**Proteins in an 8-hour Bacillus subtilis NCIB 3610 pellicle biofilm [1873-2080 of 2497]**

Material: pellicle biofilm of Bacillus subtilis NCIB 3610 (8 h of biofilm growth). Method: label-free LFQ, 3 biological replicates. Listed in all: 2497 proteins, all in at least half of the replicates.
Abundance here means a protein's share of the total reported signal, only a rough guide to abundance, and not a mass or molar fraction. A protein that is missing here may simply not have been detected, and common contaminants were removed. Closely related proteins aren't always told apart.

1873. tuaD (UDP-glucose 6-dehydrogenase TuaD) | 14 ppm
1874. ypsA (UPF0398 protein YpsA) | 14 ppm
1875. ypeP (Uncharacterized protein YpeP) | 14 ppm
1876. levE (PTS system fructose-specific EIIB component) | 14 ppm
1877. ydbC (Uncharacterized protein YdbC) | 14 ppm
1878. ispD (2-C-methyl-D-erythritol 4-phosphate cytidylyltransferase) | 14 ppm
1879. yfmQ (Uncharacterized protein YfmQ) | 14 ppm
1880. yneK (Membrane protein YneK) | 14 ppm
1881. gutB (Sorbitol dehydrogenase) | 13 ppm
1882. yhbH (Stress response UPF0229 protein YhbH) | 13 ppm
1883. ywnA (Putative HTH-type transcriptional regulator YwnA) | 13 ppm
1884. yheG (Uncharacterized protein YheG) | 13 ppm
1885. rnmV (Ribonuclease M5) | 13 ppm
1886. bceA (Bacitracin export ATP-binding protein BceA) | 13 ppm
1887. acoC (Dihydrolipoyllysine-residue acetyltransferase component of acetoin cleaving system) | 13 ppm
1888. yuxG (Uncharacterized oxidoreductase YuxG) | 13 ppm
1889. ohrR (Organic hydroperoxide resistance transcriptional regulator) | 13 ppm
1890. fadA (3-ketoacyl-CoA thiolase) | 13 ppm
1891. malS (NAD-dependent malic enzyme 3) | 13 ppm
1892. ywaC (GTP pyrophosphokinase YwaC) | 13 ppm
1893. yczO (Uncharacterized protein YczO) | 13 ppm
1894. catE (Catechol-2,3-dioxygenase) | 13 ppm
1895. yrpG (Uncharacterized oxidoreductase YrpG) | 13 ppm
1896. yplP (Putative sigma L-dependent transcriptional regulator YplP) | 13 ppm
1897. spoIIB (Stage II sporulation protein B) | 13 ppm
1898. bmr3 (Multidrug resistance protein 3) | 13 ppm
1899. ypuI (Uncharacterized protein YpuI) | 13 ppm
1900. sirA (Sporulation inhibitor of replication protein SirA) | 13 ppm
1901. nfi (Endonuclease V) | 13 ppm
1902. nagR (HTH-type transcriptional repressor NagR) | 13 ppm
1903. yuaD (Putative metal-sulfur cluster biosynthesis proteins YuaD) | 13 ppm
1904. dppD (Dipeptide transport ATP-binding protein DppD) | 13 ppm
1905. bslA (Biofilm-surface layer protein A) | 13 ppm
1906. ybfA (Putative HTH-type DNA-binding domain-containing acetyltransferase YbfA) | 13 ppm
1907. ywcH (Uncharacterized protein YwcH) | 13 ppm
1908. flgC (Flagellar basal-body rod protein FlgC) | 13 ppm
1909. yddR (UPF0173 protein YddR) | 13 ppm
1910. yqjP (Probable metallo-hydrolase YqjP) | 12 ppm
1911. yrkA (UPF0053 protein YrkA) | 12 ppm
1912. csbB (Putative glycosyltransferase CsbB) | 12 ppm
1913. yknZ (Uncharacterized ABC transporter permease YknZ) | 12 ppm
1914. arsC (Arsenate reductase) | 12 ppm
1915. flhO (Flagellar hook-basal body complex protein FlhO) | 12 ppm
1916. ydfI (Transcriptional regulatory protein YdfI) | 12 ppm
1917. yobM (Uncharacterized protein YobM) | 12 ppm
1918. yrhF (Uncharacterized protein YrhF) | 12 ppm
1919. exoA (Exodeoxyribonuclease) | 12 ppm
1920. ybbK (Uncharacterized protein YbbK) | 12 ppm
1921. fliS (Flagellar secretion chaperone FliS) | 12 ppm
1922. zapA (Cell division protein ZapA) | 12 ppm
1923. yoeA (Probable multidrug resistance protein YoeA) | 12 ppm
1924. liaR (Transcriptional regulatory protein LiaR) | 12 ppm
1925. ywqB (Uncharacterized protein YwqB) | 12 ppm
1926. yybR (Uncharacterized HTH-type transcriptional regulator YybR) | 12 ppm
1927. sigD (RNA polymerase sigma-D factor) | 12 ppm
1928. bmrR (Multidrug-efflux transporter 1 regulator) | 12 ppm
1929. ywgB (Putative HTH-type transcriptional regulator YwgB) | 12 ppm
1930. tilS (tRNA(Ile)-lysidine synthase) | 12 ppm
1931. yqgT (Uncharacterized protein YqgT) | 12 ppm
1932. xylR (Xylose repressor) | 12 ppm
1933. yhbB (Uncharacterized protein YhbB) | 12 ppm
1934. ypoC (Uncharacterized protein YpoC) | 12 ppm
1935. yfnB (Putative HAD-hydrolase YfnB) | 11 ppm
1936. yybA (Uncharacterized HTH-type transcriptional regulator YybA) | 11 ppm
1937. thiG (Thiazole synthase) | 11 ppm
1938. lrpA (HTH-type transcriptional regulator LrpA) | 11 ppm
1939. yuxK (Uncharacterized protein YuxK) | 11 ppm
1940. yisY (AB hydrolase superfamily protein YisY) | 11 ppm
1941. yfkI (Uncharacterized protein YfkI) | 11 ppm
1942. lnrK (Transcriptional regulatory protein LnrK) | 11 ppm
1943. catD (Putative oxidoreductase CatD) | 11 ppm
1944. ypzJ (Uncharacterized protein YpzJ) | 11 ppm
1945. kinB (Sporulation kinase B) | 11 ppm
1946. yurO (Uncharacterized ABC transporter extracellular-binding protein YurO) | 11 ppm
1947. phoD (Alkaline phosphatase D) | 11 ppm
1948. glcR (HTH-type transcriptional repressor GlcR) | 11 ppm
1949. yqcK (Probable trivalent organoarsenical cleaving enzyme) | 11 ppm
1950. rnpA (Ribonuclease P protein component) | 11 ppm
1951. yeaD (Uncharacterized protein YeaD) | 11 ppm
1952. ctaD (Cytochrome c oxidase subunit 1) | 10 ppm
1953. ykoG (Uncharacterized transcriptional regulatory protein YkoG) | 10 ppm
1954. swrAA (Swarming motility protein SwrAA) | 10 ppm
1955. resC (Cytochrome c biogenesis protein ResC) | 10 ppm
1956. yxkI (Putative membrane metalloprotease YxkI) | 10 ppm
1957. yktA (UPF0223 protein YktA) | 10 ppm
1958. opuBC (Choline-binding protein) | 10 ppm
1959. ydjO (Uncharacterized protein YdjO) | 10 ppm
1960. glcD (Glycolate oxidase subunit GlcD) | 10 ppm
1961. nrdI (Protein NrdI) | 10 ppm
1962. opuBA (Choline transport ATP-binding protein OpuBA) | 10 ppm
1963. ylmB (N-formyl-4-amino-5-aminomethyl-2-methylpyrimidine deformylase) | 10 ppm
1964. ybbA (Uncharacterized protein YbbA) | 10 ppm
1965. sigX (ECF RNA polymerase sigma factor SigX) | 10 ppm
1966. paiA (Spermidine/spermine N(1)-acetyltransferase) | 10 ppm
1967. yorC (SPbeta prophage-derived uncharacterized protein YorC) | 10 ppm
1968. qcrC (Menaquinol:cytochrome c reductase cytochrome c subunit) | 10 ppm
1969. yvrN (Uncharacterized ABC transporter permease YvrN) | 10 ppm
1970. tenA (Aminopyrimidine aminohydrolase) | 10 ppm
1971. yqjL (Uncharacterized protein YqjL) | 10 ppm
1972. yobT (Uncharacterized protein YobT) | 10 ppm
1973. ypmR (Uncharacterized protein YpmR) | 10 ppm
1974. yaaO (Uncharacterized protein YaaO) | 10 ppm
1975. epsC (Probable polysaccharide biosynthesis protein EpsC) | 9.9 ppm
1976. ycnC (Uncharacterized HTH-type transcriptional regulator YcnC) | 9.9 ppm
1977. atpB (ATP synthase subunit a) | 9.9 ppm
1978. ylbF (Regulatory protein YlbF) | 9.9 ppm
1979. sigM (ECF RNA polymerase sigma factor SigM) | 9.9 ppm
1980. yqfB (Membrane protein YqfB) | 9.9 ppm
1981. xerD (Tyrosine recombinase XerD) | 9.8 ppm
1982. ypfA (Uncharacterized protein YpfA) | 9.8 ppm
1983. narH (Nitrate reductase beta chain) | 9.8 ppm
1984. yuiD (Uncharacterized membrane protein YuiD) | 9.8 ppm
1985. ydjA (Type II restriction enzyme BsuMI component YdjA) | 9.8 ppm
1986. yhbE (Uncharacterized protein YhbE) | 9.7 ppm
1987. ggaA (Minor teichoic acid biosynthesis protein GgaA) | 9.7 ppm
1988. csaA (Probable chaperone CsaA) | 9.7 ppm
1989. ymzB (Uncharacterized protein YmzB) | 9.7 ppm
1990. adeR (DNA-binding transcriptional activator AdeR) | 9.6 ppm
1991. yprB (Uncharacterized protein YprB) | 9.5 ppm
1992. tdk (Thymidine kinase) | 9.5 ppm
1993. yvfG (Uncharacterized protein YvfG) | 9.4 ppm
1994. allB (Allantoinase) | 9.4 ppm
1995. yisX (Uncharacterized protein YisX) | 9.4 ppm
1996. yvmC (Cyclo(L-leucyl-L-leucyl) synthase) | 9.3 ppm, seen in 2 of 3
1997. mhqN (Putative NAD(P)H nitroreductase MhqN) | 9.3 ppm
1998. ydfF (Uncharacterized HTH-type transcriptional regulator YdfF) | 9.3 ppm
1999. albF (Putative zinc protease AlbF) | 9.2 ppm
2000. cgeE (Uncharacterized N-acetyltransferase CgeE) | 9.2 ppm
2001. yxnA (Uncharacterized oxidoreductase YxnA) | 9.2 ppm
2002. yvdC (Uncharacterized protein YvdC) | 9.2 ppm
2003. ypjC (UPF0750 membrane protein YpjC) | 9 ppm
2004. yqeB (Uncharacterized protein YqeB) | 9 ppm
2005. skfE (SkfA peptide export ATP-binding protein SkfE) | 9 ppm
2006. kdgK (2-dehydro-3-deoxygluconokinase) | 8.9 ppm
2007. yvqK (Corrinoid adenosyltransferase) | 8.9 ppm
2008. yfjA (Uncharacterized protein YfjA) | 8.9 ppm
2009. hutU (Urocanate hydratase) | 8.8 ppm
2010. yokB (SPbeta prophage-derived uncharacterized lipoprotein YokB) | 8.8 ppm
2011. ydaE (Probable D-lyxose ketol-isomerase) | 8.8 ppm
2012. tatAy (Sec-independent protein translocase protein TatAy) | 8.8 ppm
2013. int (ICEBs1 integrase) | 8.8 ppm
2014. yacP (Uncharacterized protein YacP) | 8.8 ppm
2015. yokK (SPbeta prophage-derived uncharacterized protein YokK) | 8.8 ppm
2016. ydgE (Uncharacterized N-acetyltransferase YdgE) | 8.8 ppm
2017. yozC (Uncharacterized protein YozC) | 8.8 ppm
2018. xynB (Beta-xylosidase) | 8.8 ppm
2019. yfkA (Putative protein YfkA) | 8.8 ppm
2020. dnaD (Replicative helicase loading/DNA remodeling protein DnaD) | 8.7 ppm
2021. yscB (Uncharacterized protein YscB) | 8.7 ppm
2022. ylqD (Uncharacterized protein YlqD) | 8.7 ppm
2023. hutP (Hut operon positive regulatory protein) | 8.7 ppm
2024. glpT (Glycerol-3-phosphate transporter) | 8.7 ppm
2025. xkdK (Phage-like element PBSX protein XkdK) | 8.7 ppm
2026. corA (Magnesium transport protein CorA) | 8.7 ppm
2027. ywnC (Uncharacterized protein YwnC) | 8.7 ppm
2028. ydgF (Uncharacterized transporter YdgF) | 8.5 ppm
2029. mtrA (Methylthioribose transporter) | 8.5 ppm
2030. yfjB (Uncharacterized protein YfjB) | 8.5 ppm
2031. sdpC (Sporulation delaying protein C) | 8.5 ppm
2032. yvcR (Uncharacterized ABC transporter ATP-binding protein YvcR) | 8.4 ppm
2033. kamA (L-lysine 2,3-aminomutase) | 8.4 ppm
2034. yebA (Uncharacterized protein YebA) | 8.4 ppm
2035. fhuB (Iron(3+)-hydroxamate import system permease protein FhuB) | 8.4 ppm
2036. remB (Extracellular matrix regulatory protein B) | 8.4 ppm
2037. srtD (Sortase D) | 8.3 ppm
2038. mraZ (Transcriptional regulator MraZ) | 8.3 ppm
2039. med (Transcriptional activator protein med) | 8.3 ppm
2040. yvcD (TPR repeat-containing protein YvcD) | 8.3 ppm
2041. yfiV (Uncharacterized HTH-type transcriptional regulator YfiV) | 8.3 ppm
2042. iolJ (6-phospho-5-dehydro-2-deoxy-D-gluconate aldolase) | 8.3 ppm
2043. ybzH (Uncharacterized HTH-type transcriptional regulator YbzH) | 8.2 ppm
2044. yrhD (Uncharacterized protein YrhD) | 8.2 ppm
2045. yydG (Putative peptide biosynthesis protein YydG) | 8.2 ppm
2046. manA (Mannose-6-phosphate isomerase ManA) | 8.2 ppm
2047. yhfO (Uncharacterized N-acetyltransferase YhfO) | 8.1 ppm
2048. yogA (Uncharacterized zinc-type alcohol dehydrogenase-like protein YogA) | 8.1 ppm
2049. pbpF (Penicillin-binding protein 1F) | 8.1 ppm
2050. adhA (Probable formaldehyde dehydrogenase AdhA) | 8 ppm
2051. ycbL (Uncharacterized transcriptional regulatory protein YcbL) | 8 ppm
2052. gutR (Transcription activator GutR) | 8 ppm
2053. gbsA (Betaine aldehyde dehydrogenase) | 7.9 ppm
2054. yjnA (Probable membrane transporter protein YjnA) | 7.9 ppm
2055. yabE (Putative cell wall shaping protein YabE) | 7.9 ppm
2056. yocH (Cell wall-binding protein YocH) | 7.9 ppm
2057. yxjL (Uncharacterized transcriptional regulatory protein YxjL) | 7.8 ppm
2058. ytmA (Uncharacterized peptidase YtmA) | 7.8 ppm
2059. yoaZ (Uncharacterized protease YoaZ) | 7.7 ppm
2060. lytG (Exo-glucosaminidase LytG) | 7.7 ppm
2061. tatAc (Sec-independent protein translocase protein TatAc) | 7.7 ppm
2062. yvaV (Putative HTH-type transcriptional regulator YvaV) | 7.7 ppm
2063. ylbG (UPF0298 protein YlbG) | 7.6 ppm
2064. epsD (Putative glycosyltransferase EpsD) | 7.6 ppm
2065. ylaI (Uncharacterized protein YlaI) | 7.6 ppm
2066. yisR (Uncharacterized HTH-type transcriptional regulator YisR) | 7.5 ppm
2067. hemA (Glutamyl-tRNA reductase) | 7.4 ppm
2068. yrkD (Uncharacterized protein YrkD) | 7.4 ppm
2069. sapB (Protein SapB) | 7.4 ppm
2070. yveL (Putative tyrosine-protein kinase YveL) | 7.3 ppm
2071. ykuT (Uncharacterized MscS family protein YkuT) | 7.3 ppm
2072. lcfA (Long-chain-fatty-acid--CoA ligase) | 7.3 ppm
2073. amyX (Pullulanase) | 7.3 ppm
2074. yloB (Calcium-transporting ATPase) | 7.3 ppm
2075. nupC (Nucleoside permease NupC) | 7.3 ppm
2076. ganA (Beta-galactosidase GanA) | 7.2 ppm
2077. swrB (Swarming motility protein SwrB) | 7.2 ppm
2078. treP (PTS system trehalose-specific EIIBC component) | 7.2 ppm
2079. yjkB (Putative ABC transporter ATP-binding protein YjkB) | 7.2 ppm
2080. tagG (Teichoic acid translocation permease protein TagG) | 7.2 ppm